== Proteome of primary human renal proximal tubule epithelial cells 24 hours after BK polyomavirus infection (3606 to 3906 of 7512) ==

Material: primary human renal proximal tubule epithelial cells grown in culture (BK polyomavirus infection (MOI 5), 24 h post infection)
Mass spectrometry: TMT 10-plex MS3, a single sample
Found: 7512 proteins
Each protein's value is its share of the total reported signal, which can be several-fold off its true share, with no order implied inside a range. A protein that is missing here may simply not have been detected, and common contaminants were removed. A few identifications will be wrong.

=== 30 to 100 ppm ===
Protein AAR2 homolog (AAR2) [Q9Y312]
Phospholipid-transporting ATPase ABCA3 (ABCA3) [Q99758]
Acetyl-CoA carboxylase 2 (ACACB) [O00763]
Short/branched chain specific acyl-CoA dehydrogenase, mitochondrial (ACADSB) [P45954]
Disintegrin and metalloproteinase domain-containing protein 17 (ADAM17) [P78536]
Cytosolic carboxypeptidase 1 (AGTPBP1) [Q9UPW5]
RNA demethylase ALKBH5 (ALKBH5) [Q6P6C2]
Ankyrin repeat domain-containing protein 13A (ANKRD13A) [Q8IZ07]
Ankyrin repeat domain-containing protein 50 (ANKRD50) [Q9ULJ7]
AP-1 complex subunit sigma-1A (AP1S1) [P61966]
Rho GTPase-activating protein 27 (ARHGAP27) [Q6ZUM4]
PRA1 family protein 3 (ARL6IP5) [O75915]
Isoaspartyl peptidase/L-asparaginase (ASRGL1) [Q7L266]
Activating transcription factor 7-interacting protein 1 (ATF7IP) [Q6VMQ6]
Ubiquitin-like-conjugating enzyme ATG3 (ATG3) [Q9NT62]
V-type proton ATPase 116 kDa subunit a 2 (ATP6V0A2) [Q9Y487]
Ataxin-3 (ATXN3) [F5H211]
Beta-1,3-glucosyltransferase (B3GLCT) [Q6Y288]
Bcl-2-like protein 13 (BCL2L13) [Q9BXK5]
Baculoviral IAP repeat-containing protein 2 (BIRC2) [Q13490]
Bromodomain-containing protein 8 (BRD8) [Q9H0E9]
Mitotic checkpoint serine/threonine-protein kinase BUB1 beta (BUB1B) [O60566]
Calmodulin-regulated spectrin-associated protein 3 (CAMSAP3) [Q9P1Y5]
Calpain-15 (CAPN15) [O75808]
Coiled-coil domain-containing protein 134 (CCDC134) [Q9H6E4]
Coiled-coil domain-containing protein 9B (CCDC9B) [Q6ZUT6]
G2/mitotic-specific cyclin-B1 (CCNB1) [P14635]
Cyclin-H (CCNH) [P51946]
Cell division cycle protein 20 homolog (CDC20) [Q12834]
Cyclin-dependent kinase 7 (CDK7) [P50613]
CDKN2AIP N-terminal-like protein (CDKN2AIPNL) [Q96HQ2]
Centrosomal protein of 192 kDa (CEP192) [Q8TEP8]
Charged multivesicular body protein 4a (CHMP4A) [Q9BY43]
Protein capicua homolog (CIC) [I3L2J0]
Cip1-interacting zinc finger protein (CIZ1) [F5H2X7]
H(+)/Cl(-) exchange transporter 7 (CLCN7) [P51798]
Clusterin (CLU) [P10909]
COMM domain-containing protein 10 (COMMD10) [Q9Y6G5]
COMM domain-containing protein 6 (COMMD6) [Q7Z4G1]
Cytochrome c oxidase subunit 6B1 (COX6B1) [P14854]
Copine-1 (CPNE1) [B0QZ18]
Cysteine-rich protein 1 (CRIP1) [P50238]
Cysteine and glycine-rich protein 2 (CSRP2) [F8VW96]
Pro-cathepsin H (CTSH) [P09668]
Uncharacterized protein CXorf38 (CXorf38) [Q8TB03]
Cytochrome b5 type B (CYB5B) [O43169]
Death domain-associated protein 6 (DAXX) [Q9UER7]
dCTP pyrophosphatase 1 (DCTPP1) [Q9H773]
Protein DDI1 homolog 2 (DDI2) [Q5TDH0]
Probable ATP-dependent RNA helicase DDX52 (DDX52) [Q9Y2R4]
DENN domain-containing protein 3 (DENND3) [E9PF32]
Dehydrodolichyl diphosphate synthase complex subunit DHDDS (DHDDS) [Q86SQ9]
Distal membrane-arm assembly complex protein 2 (DMAC2) [Q9NW81]
DNA methyltransferase 1-associated protein 1 (DMAP1) [Q9NPF5]
DnaJ homolog subfamily C member 1 (DNAJC1) [Q96KC8]
DnaJ homolog subfamily C member 17 (DNAJC17) [Q9NVM6]
Sister chromatid cohesion protein DCC1 (DSCC1) [Q9BVC3]
tRNA-dihydrouridine(20) synthase [NAD(P)+]-like (DUS2) [Q9NX74]
Protein ecdysoneless homolog (ECD) [O95905]
Protein ECT2 (ECT2) [Q9H8V3]
Translation initiation factor eIF-2B subunit delta (EIF2B4) [E7ERK9]
Emerin (EMD) [P50402]
Fatty acid desaturase 3 (FADS3) [Q9Y5Q0]
Protein FAM136A (FAM136A) [E7EQY1]
Protein FAM234A (FAM234A) [Q9H0X4]
Tumor necrosis factor receptor superfamily member 6 (FAS) [P25445]
FAST kinase domain-containing protein 1, mitochondrial (FASTKD1) [Q53R41]
F-box only protein 38 (FBXO38) [Q6PIJ6]
Tyrosine-protein kinase Fer (FER) [P16591]
FHF complex subunit HOOK interacting protein 2A (FHIP2A) [Q5W0V3]
FH1/FH2 domain-containing protein 3 (FHOD3) [Q2V2M9]
Peptidyl-prolyl cis-trans isomerase FKBP2 (FKBP2) [P26885]
Peptidyl-prolyl cis-trans isomerase FKBP7 (FKBP7) [Q9Y680]
Fructosamine-3-kinase (FN3K) [Q9H479]
Lysosomal alpha-glucosidase (GAA) [P10253]
Galactose mutarotase (GALM) [Q96C23]
Glutamyl-tRNA(Gln) amidotransferase subunit C, mitochondrial (GATC) [O43716]
Beta-galactosidase-1-like protein (GLB1L) [Q6UWU2]
Guanine nucleotide-binding protein G(I)/G(S)/G(T) subunit beta-1 (GNB1) [P62873]
N-acetylglucosamine-1-phosphotransferase subunits alpha/beta (GNPTAB) [Q3T906]
Golgi phosphoprotein 3-like (GOLPH3L) [Q9H4A5]
Alanine aminotransferase 2 (GPT2) [Q8TD30]
Beta-adrenergic receptor kinase 1 (GRK2) [P25098]
Glutathione S-transferase theta-2 (GSTT2) [P0CG29]
Maleylacetoacetate isomerase (GSTZ1) [G3V4T6]
General transcription factor 3C polypeptide 3 (GTF3C3) [Q9Y5Q9]
Intracellular hyaluronan-binding protein 4 (HABP4) [Q5JVS0]
HAUS augmin-like complex subunit 3 (HAUS3) [Q68CZ6]
HAUS augmin-like complex subunit 5 (HAUS5) [O94927]
Small ribosomal subunit protein uS17m (hCG_1984214) [I3L0E3]
Protein HEXIM1 (HEXIM1) [O94992]
Hypoxia-inducible factor 1-alpha inhibitor (HIF1AN) [Q9NWT6]
Abasic site processing protein HMCES (HMCES) [Q96FZ2]
Little elongation complex subunit 2 (ICE2) [Q659A1]
Interferon-induced helicase C domain-containing protein 1 (IFIH1) [Q9BYX4]
Intraflagellar transport protein 172 homolog (IFT172) [Q9UG01]
U3 small nucleolar ribonucleoprotein protein IMP3 (IMP3) [Q9NV31]
Inositol polyphosphate 4-phosphatase type II (INPP4B) [O15327]
Phosphatidylinositol 3,4,5-trisphosphate 5-phosphatase 1 (INPP5D) [Q92835]
Integrator complex subunit 7 (INTS7) [Q9NVH2]
Isochorismatase domain-containing protein 2 (ISOC2) [Q96AB3]
Integrin alpha-5 (ITGA5) [P08648]
Protein jagged-1 (JAG1) [P78504]
Uncharacterized protein (K7EKZ2)
Kelch repeat and BTB domain-containing protein 11 (KBTBD11) [O94819]
BTB/POZ domain-containing protein KCTD3 (KCTD3) [Q9Y597]
Lysine-specific demethylase 4B (KDM4B) [F5GX28]
Lysine-specific demethylase 5A (KDM5A) [P29375]
Lysine-specific demethylase 5B (KDM5B) [Q9UGL1]
Kinase D-interacting substrate of 220 kDa (KIDINS220) [Q9ULH0]
Importin subunit alpha-3 (KPNA4) [O00629]
Ragulator complex protein LAMTOR5 (LAMTOR5) [O43504]
Lysocardiolipin acyltransferase 1 (LCLAT1) [Q6UWP7]
LEM domain-containing protein 2 (LEMD2) [Q8NC56]
RNA polymerase-associated protein LEO1 (LEO1) [Q8WVC0]
DNA ligase 4 (LIG4) [P49917]
LLGL scribble cell polarity complex component 2 (LLGL2) [Q6P1M3]
Volume-regulated anion channel subunit LRRC8A (LRRC8A) [Q8IWT6]
Latent-transforming growth factor beta-binding protein 4 (LTBP4) [Q8N2S1]
m-AAA protease-interacting protein 1, mitochondrial (MAIP1) [Q8WWC4]
MARCKS-related protein (MARCKSL1) [P49006]
Meiosis regulator and mRNA stability factor 1 (MARF1) [Q9Y4F3]
Serine/threonine-protein kinase MARK1 (MARK1) [Q9P0L2]
Methionine--tRNA ligase, mitochondrial (MARS2) [Q96GW9]
Serine/threonine-protein kinase greatwall (MASTL) [Q96GX5]
Methyl-CpG-binding domain protein 2 (MBD2) [Q9UBB5]
Malonyl-CoA-acyl carrier protein transacylase, mitochondrial (MCAT) [Q8IVS2]
Calcium uniporter protein, mitochondrial (MCU) [Q8NE86]
Mediator of RNA polymerase II transcription subunit 13 (MED13) [Q9UHV7]
Mediator of RNA polymerase II transcription subunit 17 (MED17) [Q9NVC6]
Lactadherin (MFGE8) [Q08431]
MICOS complex subunit MIC13 (MICOS13) [Q5XKP0]
MMS19 nucleotide excision repair protein homolog (MMS19) [Q96T76]
DBH-like monooxygenase protein 1 (MOXD1) [Q6UVY6]
Large ribosomal subunit protein uL11m (MRPL11) [Q9Y3B7]
Large ribosomal subunit protein bL19m (MRPL19) [P49406]
Large ribosomal subunit protein mL40 (MRPL40) [Q9NQ50]
Large ribosomal subunit protein mL41 (MRPL41) [Q8IXM3]
Large ribosomal subunit protein mL50 (MRPL50) [Q8N5N7]
Small ribosomal subunit protein uS10m (MRPS10) [P82664]
Small ribosomal subunit protein uS11m (MRPS11) [P82912]
Small ribosomal subunit protein uS12m (MRPS12) [O15235]
Small ribosomal subunit protein bS18m (MRPS18C) [Q9Y3D5]
Myocardin-related transcription factor B (MRTFB) [Q9ULH7]
DNA mismatch repair protein Msh3 (MSH3) [P20585]
Phosphatidylinositol-3,5-bisphosphate 3-phosphatase MTMR3 (MTMR3) [Q13615]
Protein MTSS 1 (MTSS1) [O43312]
Metaxin-1 (MTX1) [Q13505]
N-alpha-acetyltransferase 25, NatB auxiliary subunit (NAA25) [Q14CX7]
Nucleus accumbens-associated protein 1 (NACC1) [Q96RE7]
Alpha-N-acetylglucosaminidase (NAGLU) [P54802]
Nicotinate phosphoribosyltransferase (NAPRT) [Q6XQN6]
NADH dehydrogenase [ubiquinone] 1 alpha subcomplex subunit 12 (NDUFA12) [Q9UI09]
NADH dehydrogenase [ubiquinone] 1 alpha subcomplex subunit 7 (NDUFA7) [O95182]
NADH dehydrogenase [ubiquinone] iron-sulfur protein 5 (NDUFS5) [O43920]
NADH dehydrogenase [ubiquinone] iron-sulfur protein 7, mitochondrial (NDUFS7) [O75251]
Protein NEDD1 (NEDD1) [Q8NHV4]
Serine/threonine-protein kinase Nek1 (NEK1) [Q96PY6]
NFU1 iron-sulfur cluster scaffold homolog, mitochondrial (NFU1) [Q9UMS0]
Nischarin (NISCH) [Q9Y2I1]
NF-kappa-B inhibitor-interacting Ras-like protein 2 (NKIRAS2) [Q9NYR9]
NmrA-like family domain-containing protein 1 (NMRAL1) [Q9HBL8]
Nucleolar MIF4G domain-containing protein 1 (NOM1) [Q5C9Z4]
Nucleolar protein 9 (NOP9) [Q86U38]
Ribosyldihydronicotinamide dehydrogenase [quinone] (NQO2) [P16083]
Cancer-related nucleoside-triphosphatase (NTPCR) [Q5TDF0]
Oxidized purine nucleoside triphosphate hydrolase (NUDT1) [P36639]
Nucleoporin p58/p45 (NUP58) [Q9BVL2]
Outer dense fiber protein 2 (ODF2) [Q5BJF6]
5-oxoprolinase (OPLAH) [O14841]
Osteoclast-stimulating factor 1 (OSTF1) [Q92882]
Platelet-activating factor acetylhydrolase IB subunit alpha2 (PAFAH1B2) [P68402]
Pantothenate kinase 2, mitochondrial (PANK2) [Q9BZ23]
Paired box protein Pax-8 (PAX8) [Q06710]
Protein PAXX (PAXX) [Q9BUH6]
PDZ and LIM domain protein 2 (PDLIM2) [Q96JY6]
Phosphorylase b kinase regulatory subunit alpha, skeletal muscle isoform (PHKA1) [P46020]
Phosphorylase b kinase gamma catalytic chain, liver/testis isoform (PHKG2) [J3KNN3]
E3 SUMO-protein ligase PIAS4 (PIAS4) [Q8N2W9]
Phosphatidylinositol 4-phosphate 3-kinase C2 domain-containing subunit beta (PIK3C2B) [O00750]
1-phosphatidylinositol 4,5-bisphosphate phosphodiesterase delta-1 (PLCD1) [P51178]
Pleckstrin homology domain-containing family G member 3 (PLEKHG3) [A1L390]
Pleckstrin homology domain-containing family O member 2 (PLEKHO2) [Q8TD55]
DNA polymerase delta subunit 3 (POLD3) [Q15054]
DNA polymerase epsilon subunit 2 (POLE2) [P56282]
DNA-directed RNA polymerase II subunit RPB7 (POLR2G) [P62487]
DNA-directed RNA polymerase III subunit RPC3 (POLR3C) [Q9BUI4]
DNA-directed RNA polymerase III subunit RPC4 (POLR3D) [P05423]
Peptidyl-prolyl cis-trans isomerase G (PPIG) [Q13427]
Serine/threonine-protein phosphatase 2A 56 kDa regulatory subunit epsilon isoform (PPP2R5E) [Q16537]
Calcineurin subunit B type 1 (PPP3R1) [D3YTA9]
5'-AMP-activated protein kinase subunit beta-2 (PRKAB2) [O43741]
Pre-mRNA-processing factor 39 (PRPF39) [Q86UA1]
Proteasome assembly chaperone 2 (PSMG2) [Q969U7]
Protein-tyrosine kinase 2-beta (PTK2B) [Q14289]
Tyrosine-protein phosphatase non-receptor type 6 (PTPN6) [P29350]
Pumilio homolog 2 (PUM2) [Q8TB72]
Ras-related protein Rab-15 (RAB15) [P59190]
Rab9 effector protein with kelch motifs (RABEPK) [Q7Z6M1]
Ras-related protein Ral-A (RALA) [P11233]
Ral GTPase-activating protein subunit alpha-1 (RALGAPA1) [Q6GYQ0]
Ral GTPase-activating protein subunit beta (RALGAPB) [Q86X10]
Ran-binding protein 9 (RANBP9) [Q96S59]
Ras association domain-containing protein 6 (RASSF6) [Q6ZTQ3]
Ribosomal biogenesis factor (RBIS) [Q8N0T1]
RNA-binding protein 12B (RBM12B) [Q8IXT5]
RNA-binding protein 3 (RBM3) [P98179]
RNA-binding protein 42 (RBM42) [Q9BTD8]
RNA-binding motif, single-stranded-interacting protein 1 (RBMS1) [B4DN88]
RCC1-like G exchanging factor-like protein (RCC1L) [Q96I51]
RANBP2-like and GRIP domain-containing protein 5/6 (RGPD5) [Q99666]
Rho-related GTP-binding protein RhoG (RHOG) [P84095]
Chaperone Ric-8A (RIC8A) [Q9NPQ8]
2-iminobutanoate/2-iminopropanoate deaminase (RIDA) [P52758]
RILP-like protein 1 (RILPL1) [Q5EBL4]
E3 ubiquitin-protein ligase RNF114 (RNF114) [Q9Y508]
E3 ubiquitin-protein ligase RNF13 (RNF13) [O43567]
Large ribosomal subunit protein P1 (RPLP1) [P05386]
Ribosomal protein S6 kinase alpha-5 (RPS6KA5) [O75582]
GTP-binding protein RAD (RRAD) [P55042]
Ribosomal RNA-processing protein 8 (RRP8) [O43159]
Lysine-specific demethylase RSBN1L (RSBN1L) [Q6PCB5]
Splicing factor, arginine/serine-rich 19 (SCAF1) [Q9H7N4]
SCY1-like protein 2 (SCYL2) [Q6P3W7]
Serologically defined colon cancer antigen 8 (SDCCAG8) [Q86SQ7]
Serine dehydratase-like (SDSL) [Q96GA7]
Protein transport protein Sec24A (SEC24A) [O95486]
Selenoprotein S (SELENOS) [E9PN30]
Sentrin-specific protease 3 (SENP3) [Q9H4L4]
Septin-4 (SEPTIN4) [O43236]
Splicing factor 3B subunit 6 (SF3B6) [Q9Y3B4]
Protein Shroom2 (SHROOM2) [Q13796]
SLAIN motif-containing protein 2 (SLAIN2) [Q9P270]
Solute carrier family 12 member 7 (SLC12A7) [Q9Y666]
Solute carrier family 15 member 4 (SLC15A4) [Q8N697]
Mitochondrial carnitine/acylcarnitine carrier protein (SLC25A20) [O43772]
Mitochondrial glutamate carrier 1 (SLC25A22) [Q9H936]
Proton-coupled zinc antiporter SLC30A1 (SLC30A1) [Q9Y6M5]
Proton-coupled zinc antiporter SLC30A5 (SLC30A5) [Q8TAD4]
Sodium-coupled neutral amino acid transporter 1 (SLC38A1) [F8VX04]
Schlafen family member 13 (SLFN13) [Q68D06]
Stromal membrane-associated protein 2 (SMAP2) [Q8WU79]
SWI/SNF-related matrix-associated actin-dependent regulator of chromatin subfamily A member 2 (SMARCA2) [P51531]
U1 small nuclear ribonucleoprotein A (SNRPA) [P09012]
Small nuclear ribonucleoprotein F (SNRPF) [P62306]
Kunitz-type protease inhibitor 1 (SPINT1) [O43278]
Kunitz-type protease inhibitor 2 (SPINT2) [O43291]
S1 RNA-binding domain-containing protein 1 (SRBD1) [Q8N5C6]
Suppressor of fused homolog (SUFU) [Q9UMX1]
Extracellular sulfatase Sulf-2 (SULF2) [Q8IWU5]
Transcription elongation factor SPT4 (SUPT4H1) [P63272]
Synaptophysin-like protein 1 (SYPL1) [Q16563]
Synaptotagmin-like protein 4 (SYTL4) [Q96C24]
Transcription initiation factor TFIID subunit 7 (TAF7) [Q15545]
Tax1-binding protein 3 (TAX1BP3) [O14907]
TBC1 domain family member 13 (TBC1D13) [Q9NVG8]
TBC1 domain family member 17 (TBC1D17) [Q9HA65]
TBC1 domain family member 2B (TBC1D2B) [Q9UPU7]
TBC1 domain family member 4 (TBC1D4) [O60343]
TBC domain-containing protein kinase-like protein (TBCK) [Q8TEA7]
Testis-expressed protein 10 (TEX10) [Q9NXF1]
Dimethyladenosine transferase 2, mitochondrial (TFB2M) [Q9H5Q4]
Thiamine-triphosphatase (THTPA) [Q9BU02]
Mitochondrial import inner membrane translocase subunit Tim13 (TIMM13) [Q9Y5L4]
Mitochondrial import inner membrane translocase subunit Tim17-B (TIMM17B) [O60830]
Tight junction-associated protein 1 (TJAP1) [Q5JTD0]
Translation machinery-associated protein 16 (TMA16) [H0Y9X1]
Transmembrane and coiled-coil domain-containing protein 3 (TMCO3) [Q6UWJ1]
Transmembrane protein 230 (TMEM230) [Q96A57]
Transmembrane protein 65 (TMEM65) [Q6PI78]
Transmembrane protein 9B (TMEM9B) [Q9NQ34]
Transportin-2 (TNPO2) [O14787]
Torsin-4A (TOR4A) [Q9NXH8]
Tumor protein D53 (TPD52L1) [Q16890]
Protein-tyrosine sulfotransferase 1 (TPST1) [O60507]
Trafficking protein particle complex subunit 12 (TRAPPC12) [Q8WVT3]
Transcription intermediary factor 1-alpha (TRIM24) [O15164]
E3 ubiquitin-protein ligase TRIM56 (TRIM56) [Q9BRZ2]
Telomerase RNA component interacting RNase (TRIR) [Q9BQ61]
tRNA:m(4)X modification enzyme TRM13 homolog (TRMT13) [Q9NUP7]
Tetratricopeptide repeat protein 39B (TTC39B) [Q5VTQ0]
Tetratricopeptide repeat protein 9C (TTC9C) [Q8N5M4]
Dual specificity protein kinase TTK (TTK) [P33981]
Ubiquitin-conjugating enzyme E2 Q1 (UBE2Q1) [Q7Z7E8]
Ubinuclein-1 (UBN1) [Q9NPG3]
2-hydroxyacylsphingosine 1-beta-galactosyltransferase (UGT8) [Q16880]
Ubiquinol-cytochrome c reductase complex assembly factor 2 (UQCC2) [Q9BRT2]
Ubiquitin carboxyl-terminal hydrolase 3 (USP3) [Q9Y6I4]
rRNA-processing protein UTP23 homolog (UTP23) [Q9BRU9]
Vacuolar protein sorting-associated protein 37A (VPS37A) [Q8NEZ2]
Serine/threonine-protein kinase VRK1 (VRK1) [Q99986]
Vesicle transport through interaction with t-SNAREs homolog 1B (VTI1B) [Q9UEU0]
pre-mRNA 3' end processing protein WDR33 (WDR33) [Q9C0J8]
WD repeat-containing protein 46 (WDR46) [O15213]
Methylosome protein WDR77 (WDR77) [Q9BQA1]
Protein KIBRA (WWC1) [Q8IX03]
WW domain-containing transcription regulator protein 1 (WWTR1) [Q9GZV5]
AN1-type zinc finger protein 3 (ZFAND3) [Q9H8U3]
mRNA decay activator protein ZFP36L1 (ZFP36L1) [Q07352]
Zinc finger FYVE domain-containing protein 26 (ZFYVE26) [Q68DK2]
Box C/D snoRNA protein 1 (ZNHIT6) [Q9NWK9]